Protein transport protein BOS1 (BOS1) in Saccharomyces cerevisiae [P25385]

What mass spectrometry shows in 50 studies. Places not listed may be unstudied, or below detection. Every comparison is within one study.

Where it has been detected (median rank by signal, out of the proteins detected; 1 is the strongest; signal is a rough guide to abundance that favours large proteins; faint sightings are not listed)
• meiotic cells  rank 1300 of 2600 (1 study)
• colonies  rank 1400 of 2500 (1 study)
• cultured cells  rank 1800 of 3700 (45 studies, middle half 1400 to 2100)

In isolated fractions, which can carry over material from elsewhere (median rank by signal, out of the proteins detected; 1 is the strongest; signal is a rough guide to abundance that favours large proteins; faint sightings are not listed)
• cultured cells, ER membranes, Rtn1 immunoisolation  rank 240 of 2300 (1 study)
• cultured cells, ER membranes, Elo3 immunoisolation  rank 320 of 2100 (1 study)
• cultured cells, carbonate-washed membranes  rank 470 of 2900 (1 study)
• cultured cells, 24,000 g pellet  rank 800 of 3400 (1 study)
• cultured cells, 12,000 g pellet  rank 880 of 3600 (1 study)
• cultured cells, 6,000 g pellet  rank 1000 of 4000 (1 study)
• cultured cells, 1,000 g pellet  rank 1100 of 3900 (1 study)
• cultured cells, 3,000 g pellet  rank 1100 of 3900 (1 study)

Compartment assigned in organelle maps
• endoplasmic reticulum  yeast cells

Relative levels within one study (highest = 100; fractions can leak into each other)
• fractions of cultured cells: carbonate-washed membranes 100, crude membranes 44, ER membranes, Rtn1 immunoisolation 39, whole 15
• fractions of cultured cells: 1,000 g pellet 100, 6,000 g pellet 97, 3,000 g pellet 94, 24,000 g pellet 87, down to cytosol 10

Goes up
• tunicamycin (4 h) vs untreated [wild-type Saccharomyces cerevisiae cells grown in SCD medium]: 1.8x (n=4)
• tunicamycin (4 h) vs untreated, in rpn4 deletion cells [wild-type Saccharomyces cerevisiae cells grown in SCD medium]: 1.8x (n=4)
• nitrogen limitation (C/N 30) vs carbon limitation [Saccharomyces cerevisiae chemostat cultures at dilution rate 0.2 per hour]: 1.6x (n=2)
• 8 mM DTT (2 h) vs untreated [whole-cell homogenate of Saccharomyces cerevisiae (strain SSY122) cells grown in SCD medium]: 1.7x (n=3)

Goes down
• NatB catalytic subunit (naa20) knockout vs wild type, both in synthetic complete medium at 30 °C [BY4741 yeast cells]: 1.6x (n=4)
• 42 °C for 60 min vs 25 °C, Hsf1-depleted Msn2/4-deleted cells [Saccharomyces cerevisiae cells]: 2.8x (n=3)
• desiccated and rehydrated soluble fraction vs total lysate [clarified lysate of Saccharomyces cerevisiae BY4742 cells from log-phase culture]: 1.7x (n=3)

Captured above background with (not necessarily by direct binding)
• ALFA-tagged Lcb1 pull-down vs untagged control pull-down [anti-ALFA pull-downs from Saccharomyces cerevisiae cells]: 2.6x (n=3)
• ALFA-tagged Lcb1 lacking transmembrane helix 1 pull-down vs untagged control pull-down [anti-ALFA pull-downs from Saccharomyces cerevisiae cells]: 2.2x (n=3)

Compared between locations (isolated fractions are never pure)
• Elo3-isolated ER membranes vs whole cell lysate [Saccharomyces cerevisiae cells expressing Elo3 bait grown in SCD complete medium]: 3.7x higher (n=3)
• Rtn1-isolated ER membranes vs whole cell lysate [Saccharomyces cerevisiae cells expressing Rtn1 bait grown in SCD complete medium]: 4.5x higher (n=3)

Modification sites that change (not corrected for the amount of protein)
• S160 phosphorylation (P25385): rapamycin for 1 h vs untreated, in npr1 deletion cells [Saccharomyces cerevisiae cells grown in synthetic dextrose complete medium]: 2.2x higher (n=3)